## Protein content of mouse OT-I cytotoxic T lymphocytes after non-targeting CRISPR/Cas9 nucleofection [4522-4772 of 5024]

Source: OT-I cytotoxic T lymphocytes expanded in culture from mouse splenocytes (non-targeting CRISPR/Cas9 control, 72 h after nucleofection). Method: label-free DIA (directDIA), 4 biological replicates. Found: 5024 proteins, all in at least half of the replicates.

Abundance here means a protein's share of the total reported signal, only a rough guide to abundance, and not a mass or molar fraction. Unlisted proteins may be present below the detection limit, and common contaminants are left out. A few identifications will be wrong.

4522. Shq1 (Protein SHQ1 homolog)  2.2 ppm
4523. Vps41 (Vacuolar protein sorting-associated protein 41 homolog)  2.2 ppm
4524. Jaml (Junctional adhesion molecule-like)  2.1 ppm
4525. Agap3 (Arf-GAP with GTPase, ANK repeat and PH domain-containing protein 3)  2.1 ppm
4526. Cc2d1a (Coiled-coil and C2 domain-containing protein 1A)  2.1 ppm
4527. Map3k7 (Mitogen-activated protein kinase kinase kinase 7)  2.1 ppm
4528. Ccdc134 (Coiled-coil domain-containing protein 134)  2.1 ppm
4529. Lef1 (Lymphoid enhancer-binding factor 1)  2.1 ppm
4530. Nudt7 (Peroxisomal coenzyme A diphosphatase NUDT7)  2.1 ppm
4531. Ndufaf7 (Protein arginine methyltransferase NDUFAF7, mitochondrial)  2.1 ppm
4532. Mrpl57 (Large ribosomal subunit protein mL63)  2.1 ppm
4533. Hdac6 (Protein deacetylase HDAC6)  2.1 ppm
4534. Aar2 (Protein AAR2 homolog)  2.1 ppm
4535. Slc30a5 (Proton-coupled zinc antiporter SLC30A5)  2.1 ppm
4536. B3galt6 (Beta-1,3-galactosyltransferase 6)  2.1 ppm
4537. Commd6 (COMM domain-containing protein 6)  2.1 ppm
4538. Ska3 (SKA complex subunit 3)  2.1 ppm
4539. Nagk (N-acetyl-D-glucosamine kinase)  2.1 ppm
4540. Ccdc167 (Coiled-coil domain-containing protein 167)  2.1 ppm
4541. Ehd3 (EH domain-containing protein 3)  2.1 ppm
4542. Tbc1d9b (TBC1 domain family member 9B)  2.1 ppm
4543. Sap30 (Histone deacetylase complex subunit SAP30)  2.1 ppm
4544. Dlgap4 (Disks large-associated protein 4)  2.1 ppm
4545. Herc1 (HECT and RLD domain-containing E3 ubiquitin protein ligase family member 1)  2.1 ppm
4546. Nopchap1 (NOP protein chaperone 1)  2.1 ppm
4547. Uevld (Ubiquitin-conjugating enzyme E2 variant 3)  2.1 ppm
4548. Tjp1 (Tight junction protein 1)  2.1 ppm
4549. Pxk (PX domain-containing protein kinase-like protein)  2 ppm
4550. St6gal1 (Beta-galactoside alpha-2,6-sialyltransferase 1)  2 ppm
4551. Trip10 (Cdc42-interacting protein 4)  2 ppm
4552. Zfand5 (AN1-type zinc finger protein 5)  2 ppm
4553. Setdb1 (Histone-lysine N-methyltransferase SETDB1)  2 ppm
4554. Cbx4 (E3 SUMO-protein ligase CBX4)  2 ppm
4555. Mbnl3 (Muscleblind-like protein 3)  2 ppm
4556. Med8 (Mediator of RNA polymerase II transcription subunit 8)  2 ppm
4557. Ccdc97 (Coiled-coil domain-containing protein 97)  2 ppm
4558. Acsl1 (Long-chain-fatty-acid--CoA ligase 1)  2 ppm
4559. Polk (DNA polymerase kappa)  2 ppm
4560. Vps33a (Vacuolar protein sorting-associated protein 33A)  2 ppm
4561. Gemin7 (Gem-associated protein 7)  2 ppm
4562. Traf1 (TNF receptor-associated factor 1)  2 ppm
4563. Med18 (Mediator of RNA polymerase II transcription subunit 18)  2 ppm
4564. Sass6 (Spindle assembly abnormal protein 6 homolog)  2 ppm
4565. Sytl1 (Synaptotagmin-like protein 1)  2 ppm
4566. Ppox (Protoporphyrinogen oxidase)  2 ppm
4567. Ogfod1 (Prolyl 3-hydroxylase OGFOD1)  2 ppm
4568. Dalrd3 (DALR anticodon-binding domain-containing protein 3)  2 ppm
4569. Phf2 (Lysine-specific demethylase PHF2)  2 ppm
4570. Ccr5 (C-C chemokine receptor type 5)  2 ppm
4571. Rc3h1 (Roquin-1)  2 ppm
4572. Itpr1 (Inositol 1,4,5-trisphosphate-gated calcium channel ITPR1)  2 ppm
4573. Appl2 (DCC-interacting protein 13-beta)  2 ppm
4574. Pdzd11 (PDZ domain-containing protein 11)  2 ppm
4575. Dennd10 (DENN domain-containing protein 10)  2 ppm
4576. Sgf29 (SAGA-associated factor 29)  2 ppm
4577. Scaf4 (SR-related and CTD-associated factor 4)  2 ppm
4578. Bnip3 (BCL2/adenovirus E1B 19 kDa protein-interacting protein 3)  1.9 ppm
4579. Hmg20a (High mobility group protein 20A)  1.9 ppm
4580. Wipi2 (WD repeat domain phosphoinositide-interacting protein 2)  1.9 ppm
4581. Ttc33 (Tetratricopeptide repeat protein 33)  1.9 ppm
4582. Slc39a10 (Zinc transporter ZIP10)  1.9 ppm
4583. Hax1 (HCLS1-associated protein X-1)  1.9 ppm
4584. Cdk2ap1 (Cyclin-dependent kinase 2-associated protein 1)  1.9 ppm
4585. Spag5 (Sperm-associated antigen 5)  1.9 ppm
4586. Panx1 (Pannexin-1)  1.9 ppm
4587. Ckap2 (Cytoskeleton-associated protein 2)  1.9 ppm
4588. Isca1 (Iron-sulfur cluster assembly 1 homolog, mitochondrial)  1.9 ppm
4589. Gemin6 (Gem-associated protein 6)  1.9 ppm
4590. Tex264 (Testis-expressed protein 264 homolog)  1.9 ppm
4591. Sharpin (Sharpin)  1.9 ppm
4592. Rlim (E3 ubiquitin-protein ligase RLIM)  1.9 ppm
4593. Pusl1 (tRNA pseudouridine synthase-like 1)  1.9 ppm
4594. Hspa2 (Heat shock-related 70 kDa protein 2)  1.9 ppm
4595. Gcfc2 (Intron Large complex component GCFC2)  1.9 ppm
4596. Arfgap3 (ADP-ribosylation factor GTPase-activating protein 3)  1.9 ppm
4597. Uckl1 (Uridine-cytidine kinase-like 1)  1.9 ppm
4598. Rex1bd (Required for excision 1-B domain-containing protein)  1.9 ppm
4599. Erich1 (Glutamate-rich 1)  1.8 ppm
4600. Gla (Alpha-galactosidase A)  1.8 ppm
4601. Senp7 (Sentrin-specific protease 7)  1.8 ppm
4602. Lmf1 (Lipase maturation factor 1)  1.8 ppm
4603. Srd5a3 (Polyprenal reductase)  1.8 ppm
4604. Diablo (Diablo IAP-binding mitochondrial protein)  1.8 ppm
4605. Rasgrp1 (RAS guanyl-releasing protein 1)  1.8 ppm
4606. Hyi (Putative hydroxypyruvate isomerase)  1.8 ppm
4607. Poglut3 (Protein O-glucosyltransferase 3)  1.8 ppm
4608. Pmm1 (Phosphomannomutase 1)  1.8 ppm
4609. Zfc3h1 (Zinc finger, C3H1-type-containing)  1.8 ppm
4610. Il4r (Interleukin-4 receptor subunit alpha)  1.8 ppm
4611. Mafg (Transcription factor MafG)  1.8 ppm
4612. R3hdm1 (R3H domain-containing 1)  1.8 ppm
4613. Rabep1 (Rab GTPase-binding effector protein 1)  1.8 ppm
4614. Nadk2 (NAD kinase 2, mitochondrial)  1.8 ppm
4615. Mphosph8 (M-phase phosphoprotein 8)  1.8 ppm
4616. Cdk5rap1 (Mitochondrial tRNA methylthiotransferase CDK5RAP1)  1.8 ppm
4617. Xxylt1 (Xyloside xylosyltransferase 1)  1.8 ppm
4618. Dcun1d3 (DCN1-like protein 3)  1.8 ppm
4619. Smarca2 (SWI/SNF-related matrix-associated actin-dependent regulator of chromatin subfamily A member 2)  1.8 ppm
4620. Otud7b (OTU domain-containing protein 7B)  1.8 ppm
4621. Atxn2 (Ataxin-2)  1.8 ppm
4622. Brca1 (Breast cancer type 1 susceptibility protein homolog)  1.8 ppm
4623. Mios (GATOR2 complex protein MIOS)  1.8 ppm
4624. Synj1 (Synaptojanin-1)  1.8 ppm
4625. Polr3g (DNA-directed RNA polymerase III subunit RPC7)  1.8 ppm
4626. Znf800 (Zinc finger protein 800)  1.8 ppm
4627. Tmco6 (Transmembrane and coiled-coil domain-containing protein 6)  1.8 ppm
4628. Slbp (Histone RNA hairpin-binding protein)  1.8 ppm
4629. Haus8 (HAUS augmin-like complex subunit 8)  1.7 ppm
4630. Bub1 (Mitotic checkpoint serine/threonine-protein kinase BUB1)  1.7 ppm
4631. Kansl3 (KAT8 regulatory NSL complex subunit 3)  1.7 ppm
4632. Fam3a (Protein FAM3A)  1.7 ppm
4633. Zfyve19 (Abscission/NoCut checkpoint regulator)  1.7 ppm
4634. Gstk1 (Glutathione S-transferase kappa 1)  1.7 ppm
4635. Prdm10 (PR domain zinc finger protein 10)  1.7 ppm
4636. Pgs1 (CDP-diacylglycerol--glycerol-3-phosphate 3-phosphatidyltransferase, mitochondrial)  1.7 ppm
4637. Rbmx2 (RNA-binding motif protein, X-linked 2)  1.7 ppm
4638. Cfap36 (Cilia- and flagella-associated protein 36)  1.7 ppm
4639. Med4 (Mediator of RNA polymerase II transcription subunit 4)  1.7 ppm
4640. Q5EBG8 (Uncharacterized protein C1orf50 homolog)  1.7 ppm
4641. Hacd2 (Very-long-chain (3R)-3-hydroxyacyl-CoA dehydratase 2)  1.7 ppm
4642. Dus1l (tRNA-dihydrouridine(16/17) synthase [NAD(P)(+)]-like)  1.7 ppm
4643. Sde2 (Splicing regulator SDE2)  1.7 ppm
4644. Rgs3 (Regulator of G-protein signaling 3)  1.7 ppm
4645. Wdr81 (WD repeat-containing protein 81)  1.7 ppm
4646. Kmt2a (Histone-lysine N-methyltransferase 2A)  1.7 ppm
4647. Smad4 (Mothers against decapentaplegic homolog 4)  1.7 ppm
4648. Nfx1 (Transcriptional repressor NF-X1)  1.7 ppm
4649. Bnip2 (BCL2/adenovirus E1B 19 kDa protein-interacting protein 2)  1.7 ppm
4650. Pisd (Phosphatidylserine decarboxylase proenzyme, mitochondrial)  1.7 ppm
4651. Msh3 (DNA mismatch repair protein Msh3)  1.7 ppm
4652. Blvrb (Flavin reductase (NADPH))  1.7 ppm
4653. Mrpl54 (Large ribosomal subunit protein mL54)  1.7 ppm
4654. Maip1 (m-AAA protease-interacting protein 1, mitochondrial)  1.7 ppm
4655. Ext2 (Exostosin-2)  1.6 ppm
4656. Zfx (Zinc finger X-chromosomal protein)  1.6 ppm
4657. Slco4a1 (Solute carrier organic anion transporter family member 4A1)  1.6 ppm
4658. Zgpat (Zinc finger CCCH-type with G patch domain-containing protein)  1.6 ppm
4659. Tmc8 (Transmembrane channel-like protein 8)  1.6 ppm
4660. Smpd2 (Sphingomyelin phosphodiesterase 2)  1.6 ppm
4661. Taf1 (Transcription initiation factor TFIID subunit 1)  1.6 ppm
4662. Ercc4 (DNA repair endonuclease XPF)  1.6 ppm
4663. Epn1 (Epsin-1)  1.6 ppm
4664. Arid4a (AT-rich interactive domain-containing protein 4A)  1.6 ppm
4665. Spats2 (Spermatogenesis-associated serine-rich protein 2)  1.6 ppm
4666. Cpped1 (Serine/threonine-protein phosphatase CPPED1)  1.6 ppm
4667. Hic1 (Hypermethylated in cancer 1 protein)  1.6 ppm
4668. Mapre2 (Microtubule-associated protein RP/EB family member 2)  1.6 ppm
4669. Dpm3 (Dolichol-phosphate mannosyltransferase subunit 3)  1.6 ppm
4670. Setd2 (Histone-lysine N-methyltransferase SETD2)  1.6 ppm
4671. Brip1 (Fanconi anemia group J protein homolog)  1.6 ppm
4672. Wdr91 (WD repeat-containing protein 91)  1.6 ppm
4673. Dna2 (DNA replication ATP-dependent helicase/nuclease DNA2)  1.6 ppm
4674. Pex16 (Peroxisomal membrane protein PEX16)  1.5 ppm
4675. Trappc14 (Trafficking protein particle complex subunit 14)  1.5 ppm
4676. Acp6 (Lysophosphatidic acid phosphatase type 6)  1.5 ppm
4677. Mcrs1 (Microspherule protein 1)  1.5 ppm
4678. Abhd6 (Monoacylglycerol lipase ABHD6)  1.5 ppm
4679. Pex3 (Peroxisomal biogenesis factor 3)  1.5 ppm
4680. Setx (Probable helicase senataxin)  1.5 ppm
4681. Tonsl (Tonsoku-like protein)  1.5 ppm
4682. Mvk (Mevalonate kinase)  1.5 ppm
4683. Brd9 (Bromodomain-containing protein 9)  1.5 ppm
4684. Mettl14 (N(6)-adenosine-methyltransferase non-catalytic subunit METTL14)  1.5 ppm
4685. Med22 (Mediator of RNA polymerase II transcription subunit 22)  1.5 ppm
4686. Znf771 (Zinc finger protein 771)  1.5 ppm
4687. Tyk2 (Non-receptor tyrosine-protein kinase TYK2)  1.5 ppm
4688. Rabgap1l (Rab GTPase-activating protein 1-like)  1.5 ppm
4689. Med19 (Mediator of RNA polymerase II transcription subunit 19)  1.5 ppm
4690. Rpusd4 (Pseudouridylate synthase RPUSD4, mitochondrial)  1.5 ppm
4691. Pms1 (PMS1 homolog 1, mismatch repair system component)  1.5 ppm
4692. Yeats2 (YEATS domain-containing protein 2)  1.5 ppm
4693. Nek6 (Serine/threonine-protein kinase Nek6)  1.5 ppm
4694. Cers6 (Ceramide synthase 6)  1.5 ppm
4695. Mcm10 (Protein MCM10 homolog)  1.5 ppm
4696. Jup (Junction plakoglobin)  1.4 ppm
4697. Mprip (Myosin phosphatase Rho-interacting protein)  1.4 ppm
4698. Qtrt2 (Queuine tRNA-ribosyltransferase accessory subunit 2)  1.4 ppm
4699. Mrtfa (Myocardin-related transcription factor A)  1.4 ppm
4700. Zmym2 (Zinc finger MYM-type protein 2)  1.4 ppm
4701. Tmed3 (Transmembrane emp24 domain-containing protein 3)  1.4 ppm
4702. Ssna1 (Microtubule nucleation factor SSNA1)  1.4 ppm
4703. Prkci (Protein kinase C iota type)  1.4 ppm
4704. Ttf1 (Transcription termination factor 1)  1.4 ppm
4705. Hdac4 (Histone deacetylase 4)  1.4 ppm
4706. Ypel5 (Protein yippee-like 5)  1.4 ppm
4707. Nrde2 (Nuclear exosome regulator NRDE2)  1.4 ppm
4708. Cdyl2 (Chromodomain Y-like protein 2)  1.4 ppm
4709. Fgd2 (FYVE, RhoGEF and PH domain-containing protein 2)  1.4 ppm
4710. Sdhaf2 (Succinate dehydrogenase assembly factor 2, mitochondrial)  1.4 ppm
4711. Ptcd1 (Pentatricopeptide repeat-containing protein 1, mitochondrial)  1.4 ppm
4712. Dtl (Denticleless protein homolog)  1.4 ppm
4713. Antkmt (Adenine nucleotide translocase lysine N-methyltransferase)  1.4 ppm
4714. Acad11 (Acyl-CoA dehydrogenase family member 11)  1.4 ppm
4715. Pgghg (Protein-glucosylgalactosylhydroxylysine glucosidase)  1.4 ppm
4716. Eurl (Protein EURL homolog)  1.4 ppm
4717. Ahcyl1 (S-adenosylhomocysteine hydrolase-like protein 1)  1.4 ppm
4718. Pi4kb (Phosphatidylinositol 4-kinase beta)  1.4 ppm
4719. Gtf2h1 (General transcription factor IIH subunit 1)  1.4 ppm
4720. Baiap2 (BAR/IMD domain-containing adapter protein 2)  1.4 ppm
4721. Cic (Protein capicua homolog)  1.4 ppm
4722. Lrrc41 (Leucine-rich repeat-containing protein 41)  1.4 ppm
4723. Alg11 (GDP-Man:Man(3)GlcNAc(2)-PP-Dol alpha-1,2-mannosyltransferase)  1.3 ppm
4724. Rinl (Ras and Rab interactor-like protein)  1.3 ppm
4725. Bcs1l (Mitochondrial chaperone BCS1)  1.3 ppm
4726. Galnt4 (Polypeptide N-acetylgalactosaminyltransferase 4)  1.3 ppm
4727. Cep41 (Centrosomal protein of 41 kDa)  1.3 ppm
4728. Gng2 (Guanine nucleotide-binding protein G(I)/G(S)/G(O) subunit gamma-2)  1.3 ppm
4729. Marchf5 (E3 ubiquitin-protein ligase MARCHF5)  1.3 ppm
4730. Kif18b (Kinesin-like protein KIF18B)  1.3 ppm
4731. Cisd3 (CDGSH iron-sulfur domain-containing protein 3, mitochondrial)  1.3 ppm
4732. Cux1 (Protein CASP)  1.3 ppm
4733. Slc38a10 (Solute carrier family 38 member 10)  1.3 ppm
4734. Sepsecs (O-phosphoseryl-tRNA(Sec) selenium transferase)  1.3 ppm
4735. Trappc9 (Trafficking protein particle complex subunit 9)  1.3 ppm
4736. Sgo2a (Shugoshin 2A)  1.3 ppm
4737. Pex5 (Peroxisomal targeting signal 1 receptor)  1.3 ppm
4738. Bola3 (BolA-like protein 3)  1.3 ppm
4739. Micall2 (MICAL-like protein 2)  1.3 ppm
4740. Stim2 (Stromal interaction molecule 2)  1.3 ppm
4741. Sigmar1 (Sigma non-opioid intracellular receptor 1)  1.3 ppm
4742. R3hcc1 (R3H and coiled-coil domain-containing protein 1)  1.3 ppm
4743. Nr2c2 (Nuclear receptor subfamily 2 group C member 2)  1.3 ppm
4744. Chtf8 (Chromosome transmission fidelity protein 8 homolog)  1.3 ppm
4745. Kdm1b (Lysine-specific histone demethylase 1B)  1.3 ppm
4746. Trim21 (E3 ubiquitin-protein ligase TRIM21)  1.3 ppm
4747. Ncor2 (Nuclear receptor corepressor 2)  1.3 ppm
4748. Osbpl2 (Oxysterol-binding protein-related protein 2)  1.3 ppm
4749. Pwwp3a (PWWP domain-containing DNA repair factor 3A)  1.3 ppm
4750. Hemk2 (Methyltransferase HEMK2)  1.3 ppm
4751. Acd (Adrenocortical dysplasia protein)  1.3 ppm
4752. Hmgn1 (Non-histone chromosomal protein HMG-14)  1.2 ppm
4753. Golph3l (Golgi phosphoprotein 3-like)  1.2 ppm
4754. Slc23a2 (Solute carrier family 23 member 2)  1.2 ppm
4755. Strada (STE20-related kinase adapter protein alpha)  1.2 ppm
4756. Cand2 (Cullin-associated NEDD8-dissociated protein 2)  1.2 ppm
4757. Znf22 (Zinc finger protein 22)  1.2 ppm
4758. Q922M7 (Ashwin)  1.2 ppm
4759. Lpin1 (Phosphatidate phosphatase LPIN1)  1.2 ppm
4760. Rabepk (Rab9 effector protein with kelch motifs)  1.2 ppm
4761. Parp4 (Protein mono-ADP-ribosyltransferase PARP4)  1.2 ppm
4762. Znrf2 (E3 ubiquitin-protein ligase ZNRF2)  1.2 ppm
4763. Cenpu (Centromere protein U)  1.2 ppm
4764. Vezf1 (Vascular endothelial zinc finger 1)  1.2 ppm
4765. Ttk (Dual specificity protein kinase TTK)  1.2 ppm
4766. Mtrr (Methionine synthase reductase)  1.2 ppm
4767. Cmip (C-Maf-inducing protein)  1.2 ppm
4768. Plekha5 (Pleckstrin homology domain-containing, family A member 5)  1.2 ppm
4769. Polr2m (DNA-directed RNA polymerase II subunit GRINL1A)  1.2 ppm
4770. Tlk1 (Serine/threonine-protein kinase tousled-like 1)  1.2 ppm
4771. Wwp2 (NEDD4-like E3 ubiquitin-protein ligase WWP2)  1.2 ppm
4772. Gtf2h3 (General transcription factor IIH subunit 3)  1.2 ppm